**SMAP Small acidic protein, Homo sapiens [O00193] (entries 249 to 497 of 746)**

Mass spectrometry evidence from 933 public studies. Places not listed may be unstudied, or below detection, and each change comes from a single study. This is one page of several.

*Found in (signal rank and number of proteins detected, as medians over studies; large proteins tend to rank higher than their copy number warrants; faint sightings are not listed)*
- peripheral blood leukocytes | no. 1500 of 4100 (1 study)
- CD8+ T cells | no. 1200 of 2600 (1 study)
- NCI-H929 cells | no. 2200 of 8500 (1 study)
- uterine fluid | no. 1200 of 2400 (1 study)
- iPS cells | no. 2000 of 7100 (2 studies, 2000 to 2100)
- 143B cells | no. 1600 of 4500 (1 study)
- KG-1a cells | no. 1900 of 6000 (1 study)
- HaCaT cells | no. 1700 of 4900 (6 studies, 490 to 3300)
- DAOY cells | no. 1900 of 5900 (2 studies, 1100 to 2700)
- KBM-7 cells | no. 2100 of 7500 (1 study)
- PLB-985 cells | no. 1900 of 5900 (1 study)
- MV4-11 cells | no. 1800 of 5200 (4 studies, 720 to 3000)
- air-liquid interface bronchial epithelial cultures (Homo sapiens with Rhinovirus C) | no. 1100 of 1900 (1 study)
- Expi293F cells | no. 1400 of 3400 (1 study)
- Calu-3 cells (Homo sapiens with Severe acute respiratory syndrome coronavirus 2) | no. 2100 of 7400 (2 studies, 2000 to 2300)
- DLD-1 cells | no. 1500 of 3800 (7 studies, 1100 to 2600)
- A549 cells (Homo sapiens with Severe acute respiratory syndrome coronavirus 2) | no. 1600 of 4100 (4 studies, 1100 to 1800)
- A673 cells | no. 1900 of 5900 (2 studies, 1100 to 2800)
- CA1 region of hippocampus | no. 1800 of 5300 (1 study)
- tumor interstitial fluid | no. 1200 of 2200 (1 study)
- Huh7 cells (Homo sapiens with Poliovirus) | no. 1100 of 1800 (1 study)
- RC-K8 cells | no. 2200 of 7800 (1 study)
- synovial fibroblasts | no. 1200 of 2200 (1 study)
- AML blasts | no. 1900 of 5800 (2 studies, 1800 to 2000)
- liver sinusoidal endothelial cells | no. 2100 of 6800 (1 study)
- urinary bladder | no. 1700 of 4600 (1 study)
- heart | no. 1300 of 2800 (1 study)
- A549-hACE2 cells | no. 2100 of 6700 (1 study)
- melanoma tumor | no. 1300 of 2700 (1 study)
- jejunal enteroids | no. 2100 of 6700 (1 study)
- A549 cells (Homo sapiens with Human adenovirus C serotype 5) | no. 1900 of 5600 (1 study)
- Huh7 cells (Homo sapiens with Zika virus) | no. 1100 of 1800 (1 study)
- GP2d cells | no. 2000 of 6200 (1 study)
- RKO cells | no. 1900 of 5600 (8 studies, middle half 1300 to 3400)
- RPTEC/TERT1 cells | no. 1500 of 3300 (2 studies, 1400 to 1600)
- embryonic stem cells | no. 2200 of 7200 (5 studies, 1800 to 3500)
- peripheral blood AML blasts | no. 1900 of 5500 (1 study)
- KM12L4a cells | no. 1900 of 5600 (1 study)
- DKFZ-BT40 cells | no. 2000 of 5600 (1 study)
- myoblasts | no. 1300 of 2700 (2 studies, 1100 to 1600)
- HaCaT cells (Homo sapiens with Human alphaherpesvirus 1) | no. 2000 of 5800 (1 study)
- bone marrow reticulocytes | no. 1100 of 1700 (1 study)
- iPSC-derived cardiomyocytes | no. 1800 of 4600 (4 studies, 1300 to 2200)
- skin-derived mast cells | no. 1700 of 4100 (1 study)
- HAP1 cells | no. 2100 of 6400 (9 studies, middle half 790 to 2400)
- HCT116 cells | no. 1800 of 4700 (30 studies, middle half 1300 to 2300)
- SIG-M5 cells | no. 2000 of 5800 (1 study)
- H1975 cells | no. 1400 of 3000 (1 study)
- iPSC-derived myoblasts | no. 2000 of 5700 (1 study)
- MDA-MB-436 cells | no. 1100 of 1600 (1 study)
- myoblasts (Homo sapiens with Zika virus) | no. 1500 of 3300 (1 study)
- lung tumor | no. 1800 of 4700 (3 studies, 1700 to 3100)
- breast | no. 2000 of 5900 (1 study)
- MAST109 cells | no. 2500 of 8700 (1 study)
- KG-1 cells | no. 2100 of 6000 (1 study)
- A549-hACE2 cells (Homo sapiens with Severe acute respiratory syndrome coronavirus 2) | no. 2200 of 6700 (1 study)
- bone marrow stromal stem cells | no. 1600 of 3700 (1 study)
- iPSC-derived podocytes | no. 1600 of 3400 (1 study)
- perirhinal cortex | no. 1900 of 4900 (1 study)
- HFE cells | no. 1100 of 1700 (1 study)
- LS174T cells | no. 1800 of 4700 (2 studies, 1500 to 2200)
- H4 cells | no. 1900 of 5100 (1 study)
- breast cell lines | no. 1300 of 2300 (1 study)
- kidney | no. 1400 of 2500 (2 studies, 1100 to 1600)
- peripheral blood leukemia cells | no. 2000 of 5600 (3 studies, 2000 to 2300)
- HBEC3-KT cells | no. 1800 of 4600 (1 study)
- RS4;11 cells | no. 2100 of 5800 (1 study)
- MCF-7 cells | no. 1800 of 4200 (25 studies, middle half 1300 to 2400)
- CD4+ CAR-T cells | no. 1900 of 5100 (1 study)
- pancreatic duct-like organoids | no. 2000 of 5200 (2 studies, 1100 to 2800)
- VCaP cells | no. 2200 of 6300 (2 studies, 1500 to 2800)
- MIA PaCa-2 cells | no. 2000 of 5200 (11 studies, middle half 1300 to 2500)
- iPSC-derived neuronal cells | no. 2400 of 7600 (1 study)
- WaGa cells (Homo sapiens with Merkel cell polyomavirus) | no. 1800 of 4200 (1 study)
- liver metastasis | no. 2300 of 7000 (1 study)
- N/TERT keratinocytes | no. 1900 of 4700 (1 study)
- skin organoid epidermis | no. 2300 of 7100 (1 study)
- alveolar type 2 epithelial cells | no. 1400 of 2600 (1 study)
- cultured cancer cells | no. 2500 of 8300 (1 study)
- renal proximal tubular epithelial cells | no. 2400 of 7500 (1 study)
- HepaRG cells | no. 1300 of 2400 (1 study)
- iPSC-derived neural cells | no. 2500 of 8300 (1 study)
- neural stem cell spheroids | no. 1400 of 2600 (1 study)
- Kasumi-1 cells | no. 1900 of 4500 (3 studies, 1400 to 2000)
- testis | no. 2100 of 5700 (1 study)
- medulloblastoma | no. 2400 of 7200 (1 study)
- HFFF2 cells (Homo sapiens with Human betaherpesvirus 5) | no. 2300 of 6800 (1 study)
- 786-O cells | no. 1300 of 2200 (1 study)
- cardiac organoids | no. 2300 of 6600 (1 study)
- nasal mucosa | no. 1800 of 4000 (1 study)
- pancreatic cancer cells | no. 2400 of 7000 (2 studies, 2200 to 2500)
- EOL-1 cells | no. 2100 of 5900 (1 study)
- low-grade serous ovarian carcinoma cell lines | no. 2100 of 5500 (1 study)
- RPMI-8226 cells | no. 2200 of 6200 (2 studies, 1400 to 3100)
- CD8+ CAR-T cells | no. 2300 of 6400 (1 study)
- hepatocyte spheroids | no. 1700 of 3400 (2 studies, 1500 to 1800)
- brain organoids (Homo sapiens with Oropouche virus) | no. 2100 of 5200 (1 study)
- renal proximal tubular epithelial cells (Homo sapiens with BK polyomavirus) | no. 2500 of 7500 (1 study)
- RPE1 cells | no. 1900 of 4600 (3 studies, 1600 to 2100)
- SKM-1 cells | no. 2200 of 6000 (1 study)
- Hs 766T cells | no. 1300 of 2100 (1 study)
- PC-3 cells | no. 2400 of 6900 (7 studies, 540 to 4700)
- entorhinal cortex | no. 2000 of 4800 (1 study)
- TIG-3 cells | no. 2300 of 6700 (1 study)
- OPM-2 cells | no. 2600 of 8100 (1 study)
- U2OS cells | no. 2200 of 5900 (14 studies, middle half 1400 to 2700)
- OE33 cells | no. 1900 of 4600 (2 studies, 1700 to 2200)
- LNCaP-abl cells | no. 1300 of 1900 (1 study)
- 1321N1 cells | no. 3000 of 11000 (1 study)
- MKN cells | no. 1400 of 2200 (1 study)
- THP-1 macrophages | no. 2000 of 4800 (8 studies, middle half 1500 to 2700)
- SU.86.86 cells | no. 2600 of 7900 (1 study)
- pluripotent stem cells | no. 2200 of 5600 (1 study)
- JeKo-1 cells | no. 2200 of 5500 (1 study)
- Caki-2 cells | no. 1700 of 3300 (1 study)
- Caco-2 cells (Homo sapiens with Severe acute respiratory syndrome coronavirus 2) | no. 2100 of 5100 (4 studies, 1600 to 2800)
- Mast97 cells | no. 2700 of 8700 (1 study)
- esophageal epithelium | no. 1500 of 2500 (1 study)
- T24 cells | no. 2600 of 7700 (2 studies, 2000 to 3200)
- LP-1 cells | no. 2600 of 8100 (1 study)
- MM6 cells | no. 2300 of 5900 (1 study)
- SUIT-2 cells | no. 1400 of 2300 (2 studies, 1200 to 1700)
- THP-1 cells (Homo sapiens with Semliki Forest virus) | no. 2100 of 4900 (1 study)
- ovarian clear cell carcinoma cells | no. 2300 of 6100 (1 study)
- hepatocytes | no. 1900 of 4300 (4 studies, 1500 to 2400)
- TT cells | no. 2700 of 8100 (1 study)
- cholangiocytes | no. 2600 of 7500 (1 study)
- ME-1 cells | no. 2300 of 5800 (1 study)
- urothelial cells | no. 2600 of 7500 (1 study)
- 92-1 cells | no. 1600 of 2900 (1 study)
- glomerulus | no. 1300 of 1900 (1 study)
- RERF-LC-KJ cells | no. 1700 of 3300 (1 study)
- SCC13 cells | no. 2000 of 4400 (1 study)
- LM2 cells | no. 2600 of 7400 (1 study)
- HFFF2 cells | no. 2500 of 6700 (1 study)
- patient-derived glioblastoma cells | no. 1900 of 4100 (1 study)
- breast tumor | no. 2100 of 5000 (2 studies, 1800 to 2500)
- MRC-5 cells | no. 2100 of 4700 (2 studies, 970 to 3200)
- iPSC-derived cardiomyocyte differentiation culture | no. 2000 of 4400 (1 study)
- PL45 cells | no. 1500 of 2500 (1 study)
- C3A cells | no. 1800 of 3400 (1 study)
- HFFF-TERT fibroblasts (Homo sapiens with Human betaherpesvirus 5) | no. 2600 of 7000 (2 studies, 2500 to 2600)
- Flp-In 293 cells | no. 2700 of 7700 (1 study)
- SK-N-BE(2) cells (Homo sapiens with Human alphaherpesvirus 3) | no. 2300 of 5600 (1 study)
- OCI cells | no. 1600 of 2900 (1 study)
- HFFF-TERT fibroblasts | no. 2500 of 6900 (2 studies, 2300 to 2800)
- cerebral cortex | no. 2400 of 6200 (2 studies, 2300 to 2600)
- peripheral blood mononuclear cells | no. 2400 of 6300 (3 studies, 2200 to 2900)
- urothelial cells (Homo sapiens with BK polyomavirus) | no. 2700 of 7500 (1 study)
- BJ-5ta cells | no. 2500 of 6400 (1 study)
- KCNR cells | no. 2900 of 8700 (1 study)
- bone marrow mesenchymal progenitor cells | no. 1800 of 3500 (1 study)
- SK-N-BE(2) cells | no. 2300 of 5600 (1 study)
- NCI-H2030 cells | no. 2400 of 6200 (1 study)
- CD34+ bone marrow cells | no. 2000 of 4100 (1 study)
- A431/CCKBR cells | no. 1900 of 3500 (1 study)
- Huh7 cells (Homo sapiens with MERS coronavirus) | no. 2600 of 6900 (1 study)
- bronchial epithelial cells (Homo sapiens with Severe acute respiratory syndrome-related coronavirus) | no. 2300 of 5400 (1 study)
- bronchial epithelial cells | no. 2100 of 4600 (2 studies)
- bronchial epithelial cells (Homo sapiens with Severe acute respiratory syndrome coronavirus 2) | no. 2300 of 5400 (1 study)
- HFF-1 cells | no. 2700 of 7200 (2 studies, 2100 to 3200)
- C-28/I2 cells | no. 1900 of 3800 (1 study)
- SET-2 cells | no. 2400 of 5900 (1 study)
- cerebral organoids | no. 2500 of 6500 (6 studies, 2300 to 4000)
- HPAF-II cells | no. 2200 of 4900 (1 study)
- NCI-H1568 cells | no. 2700 of 7200 (1 study)
- Capan-2 cells | no. 1500 of 2400 (3 studies, 980 to 1900)
- coronary artery smooth muscle cells | no. 1900 of 3600 (2 studies, 1700 to 2000)
- SW1463 cells | no. 2900 of 8600 (1 study)
- HMy2.C1R cells | no. 2800 of 7700 (1 study)
- HPNE cells | no. 2200 of 4900 (1 study)
- HFFF-TERT fibroblasts (Homo sapiens with Vaccinia virus) | no. 2600 of 6900 (2 studies, 2300 to 3000)
- glioblastoma cells | no. 2700 of 7200 (3 studies, 1300 to 6000)
- urothelial tumor cells | no. 2000 of 3700 (1 study)
- MDA-MB-468 cells | no. 2400 of 5600 (5 studies, 1600 to 3500)
- SiHa cells (Homo sapiens with Human papillomavirus type 16) | no. 2000 of 3900 (1 study)
- embryoid bodies | no. 2700 of 7200 (1 study)
- UT-7 cells | no. 2500 of 5900 (1 study)
- lymphoblastoid cells | no. 1900 of 3600 (2 studies, 1800 to 2100)
- MM.1S cells | no. 2400 of 5600 (8 studies, middle half 1300 to 2600)
- MCF10A cells | no. 2400 of 5600 (7 studies, 1000 to 3300)
- iPSC-derived astrocytes | no. 2700 of 6900 (2 studies, 2200 to 3200)
- PL-21 cells | no. 2500 of 5700 (1 study)
- dental pulp stem cells | no. 2200 of 4400 (1 study)
- HSC-6 cells | no. 1900 of 3200 (1 study)
- stem cell-derived cardiomyocyte aggregates | no. 2100 of 4000 (1 study)
- NB1 cells | no. 3000 of 8300 (2 studies, 2300 to 3700)
- pancreatic islets | no. 2100 of 4100 (2 studies, 1200 to 3100)
- HEL92.1.7 cells | no. 2500 of 5800 (1 study)
- BT-474 cells | no. 2500 of 5800 (4 studies, 1500 to 2900)
- induced pluripotent stem cells | no. 2900 of 7700 (14 studies, middle half 1500 to 4300)
- HT-1080 cells | no. 2600 of 6200 (4 studies, 930 to 4200)
- SGBS preadipocytes | no. 1700 of 2600 (1 study)
- granulosa cells | no. 2100 of 4000 (2 studies, 1700 to 2600)
- pericytes | no. 2700 of 6500 (1 study)
- glioblastoma primary cells | no. 1900 of 3200 (1 study)
- SK-HEP-1 cells | no. 2000 of 3600 (1 study)
- MOLM-13 cells | no. 2600 of 5800 (3 studies, 1400 to 2600)
- HPDE cells | no. 1700 of 2500 (1 study)
- BxPC-3 cells | no. 2000 of 3400 (2 studies)
- iPSC-derived microglia | no. 2800 of 6700 (2 studies, 2300 to 3300)
- fibroblasts (Homo sapiens with human cytomegalovirus) | no. 2800 of 6600 (1 study)
- skin fibroblasts | no. 2300 of 4500 (6 studies, 880 to 3500)
- ARPE-19 cells | no. 3100 of 8300 (1 study)
- MEG-01 cells | no. 3000 of 7300 (2 studies, 2000 to 3900)
- RD cells | no. 3000 of 7700 (2 studies, 2000 to 4100)
- jejunal enterocytes | no. 2700 of 6200 (1 study)
- jejunal mucosa | no. 2800 of 6400 (1 study)
- TEX cells | no. 2900 of 6800 (1 study)
- coronary artery endothelial cells | no. 2400 of 4800 (1 study)
- MDA-MB-231-LM2 cells | no. 2600 of 5600 (1 study)
- T2 cells | no. 2400 of 4700 (1 study)
- cardiac fibroblasts | no. 2000 of 3200 (2 studies, 1300 to 2700)
- Calu-3 cells | no. 3000 of 7400 (1 study)
- SNU-423 cells | no. 2900 of 6600 (1 study)
- hippocampus | no. 2300 of 4200 (3 studies, 1100 to 2600)
- QH cells | no. 2100 of 3500 (1 study)
- OMM2.3 cells | no. 2100 of 3300 (1 study)
- PeTa cells | no. 2200 of 3700 (1 study)
- SD-1 cells | no. 2700 of 5700 (1 study)
- cartilage chondrocytes | no. 2000 of 3100 (1 study)
- NCI-H1650 cells | no. 2100 of 3300 (1 study)
- acute myeloid leukemia cells | no. 2400 of 4300 (1 study)
- HEK293 Flp-In cells | no. 3300 of 8400 (1 study)
- esophagus | no. 2800 of 6000 (1 study)
- ovary | no. 2200 of 3600 (2 studies, 1000 to 3400)
- trophoblast stem cells | no. 2600 of 5200 (2 studies, 1400 to 3900)
- diffuse intrinsic pontine glioma cells | no. 2300 of 3800 (1 study)
- AC16 cells | no. 3000 of 6500 (2 studies, 2800 to 3200)
- SNU-C5 cells (Homo sapiens with Escherichia coli) | no. 3500 of 9100 (1 study)
- HUVEC-CS cells | no. 2900 of 5900 (1 study)
- oral squamous cell carcinoma | no. 2500 of 4600 (1 study)
- myocardium | no. 2900 of 6000 (1 study)
- endothelial cells | no. 2500 of 4300 (1 study)
- ML-2 cells | no. 2900 of 5800 (1 study)
- SNU-C5 cells | no. 3400 of 8000 (1 study)
- RH36 cells | no. 2500 of 4300 (1 study)
- bladder cancer cell lines | no. 2600 of 4900 (1 study)
- muscle-tendon tissue | no. 2100 of 3000 (1 study)
- H226 cells | no. 2100 of 3100 (1 study)
- pancreas | no. 2500 of 4200 (2 studies, 940 to 4000)
- induced regulatory T cells | no. 2200 of 3500 (1 study)
- intermediate monocytes | no. 2400 of 4100 (1 study)
- fibroblasts (Homo sapiens with Murine respirovirus) | no. 3300 of 7300 (1 study)
- endometrium | no. 2400 of 4000 (1 study)
- paraganglioma | no. 2300 of 3500 (1 study)
- colon mucosa | no. 2700 of 4900 (1 study)
- left atrium | no. 2800 of 5300 (1 study)
- BT-549 cells | no. 3300 of 7200 (2 studies, 3100 to 3500)